== hemW, Heme chaperone HemW, Escherichia coli [P52062] ==

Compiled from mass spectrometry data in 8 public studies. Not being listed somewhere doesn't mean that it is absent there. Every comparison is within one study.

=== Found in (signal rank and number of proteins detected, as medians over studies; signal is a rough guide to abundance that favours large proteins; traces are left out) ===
cultured cells; rank 1400 of 2300 (5 studies, 1200 to 1800)
cultured cells (Escherichia coli with Escherichia virus T7); rank 1800 of 2700 (1 study)

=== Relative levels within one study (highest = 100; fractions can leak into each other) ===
fractions of cultured cells: membrane vesicles 100, membrane vesicles, gradient fraction 8 92, membrane vesicles, gradient fraction 10 70, membrane vesicles, gradient fraction 7 69, down to membrane vesicles, gradient fraction 3 33

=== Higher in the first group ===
hfq deletion vs wild type — Escherichia coli K-12 MG1655 cells grown in Gutnick minimal medium and nitrogen-starved for 24 h — 2.1x (n=3)